**rppH, RNA pyrophosphohydrolase in Pseudomonas aeruginosa [Q9X4P2]**

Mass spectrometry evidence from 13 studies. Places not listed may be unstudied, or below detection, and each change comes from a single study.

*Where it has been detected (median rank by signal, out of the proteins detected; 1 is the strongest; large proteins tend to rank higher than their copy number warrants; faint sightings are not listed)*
- cultured cells (Pseudomonas aeruginosa with Pseudomonas phage WCHPA-P1) [rank 800 of 3400 (1 study)]
- cultured cells [rank 1500 of 3100 (10 studies, middle half 1300 to 1800)]
- cultured cells (Pseudomonas aeruginosa with Pseudomonas phage phiKZ) [rank 1600 of 3000 (2 studies, 1500 to 1700)]

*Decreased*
- Pseudomonas aeruginosa clinical isolate LESB58 grown in cation-adjusted Mueller-Hinton broth | hydrogen peroxide (2 h) vs untreated 2 h control | 1.9x (n=4)

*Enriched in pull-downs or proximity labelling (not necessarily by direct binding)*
- probe-labelled, biotin-enriched proteins from Pseudomonas aeruginosa PAO1 cells | heme probe IW02 vs DMSO | quantified only in probe IW02 (n=4)